Arabidopsis thaliana FACT (Fatty alcohol:caffeoyl-CoA acyltransferase) [Q9FFQ7]

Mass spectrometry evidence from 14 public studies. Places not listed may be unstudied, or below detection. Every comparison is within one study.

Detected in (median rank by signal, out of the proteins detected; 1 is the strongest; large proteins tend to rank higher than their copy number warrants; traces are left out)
• root  rank 440 of 4800 (7 studies, 210 to 1400)
• seedling  rank 1800 of 5000 (4 studies, 1400 to 2400)
• shoot  rank 2300 of 4400 (3 studies, 2000 to 2700)
• seed  rank 5000 of 7800 (1 study)

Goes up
• 24 h white light vs 0 h (etiolated) — whole seedlings of Arabidopsis thaliana Col-0 grown 3 days in the dark — 2.9× (n=3)
• 48 h white light vs 0 h (etiolated) — whole seedlings of Arabidopsis thaliana Col-0 grown 3 days in the dark — 3.7× (n=3)
• 72 h white light vs 0 h (etiolated) — whole seedlings of Arabidopsis thaliana Col-0 grown 3 days in the dark — 9.2× (n=3)
• 96 h white light vs 0 h (etiolated) — whole seedlings of Arabidopsis thaliana Col-0 grown 3 days in the dark — 9.3× (n=3)
• nitrogen starvation vs control with nitrogen — Arabidopsis thaliana Col-0 plants — 9.4× (n=4)
• carbon starvation vs control with carbon, in atg5 knockout — Arabidopsis thaliana plants — 1.6× (n=4)
• nitrogen starvation vs control with nitrogen, in atg5 knockout — Arabidopsis thaliana plants — 7.9× (n=4)
• nitrogen starvation vs control with nitrogen, in atg7 knockout — Arabidopsis thaliana plants — 7.4× (n=4); this study has 2 more such comparisons

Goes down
• 10 mM KNO3 vs 1 mM KNO3, in Col-0 wild type — roots of 11-day-old Arabidopsis thaliana seedlings — 2.1× (n=4)
• 10 mM KNO3 vs 1 mM KNO3, in nlp7 mutant — roots of 11-day-old Arabidopsis thaliana seedlings — 1.7× (n=4)
• 10 mM KNO3 vs 1 mM KNO3, in anac mutant — roots of 11-day-old Arabidopsis thaliana seedlings — 2.2× (n=3)